txlna.L – Alpha-taxilin isoform X1, Xenopus laevis

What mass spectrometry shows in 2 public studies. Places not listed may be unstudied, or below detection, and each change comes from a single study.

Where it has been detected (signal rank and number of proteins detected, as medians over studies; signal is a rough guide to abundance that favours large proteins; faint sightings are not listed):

  oocytes  no. 3500 of 5100 (1 study)

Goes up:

  dexamethasone (24 h) vs not induced — Xenopus laevis A6-MCI kidney epithelial cells (inducible Multicilin) — 2.4x (n=3)
  dexamethasone (48 h) vs not induced — Xenopus laevis A6-MCI kidney epithelial cells (inducible Multicilin) — 2.9x (n=3)
  dexamethasone (72 h) vs not induced — Xenopus laevis A6-MCI kidney epithelial cells (inducible Multicilin) — 2.1x (n=3)